== Small molecules identified in fermented dill pickles by LC-MS/MS ==

Dill pickles are cucumbers fermented or brined with dill and spices. An ethanol extract was analysed by reversed-phase LC-MS/MS in positive ion mode, and compounds were named by library matching of fragment spectra, which detects only a limited subset of the food's chemistry.

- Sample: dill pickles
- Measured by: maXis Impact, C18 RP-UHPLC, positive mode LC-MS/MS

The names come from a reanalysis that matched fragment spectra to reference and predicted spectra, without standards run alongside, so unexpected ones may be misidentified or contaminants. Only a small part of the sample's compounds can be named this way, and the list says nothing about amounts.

- Phenylalanine
- Piperine
- Sinapine
- Tetrahydroharman-3-carboxylic acid

Piperine, the pungent alkaloid of black pepper, and sinapine, a choline ester abundant in mustard seed, most likely come from the pickling spices rather than the cucumber. Tetrahydroharman-3-carboxylic acid is a beta-carboline that forms in fermented foods when tryptophan condenses with aldehydes.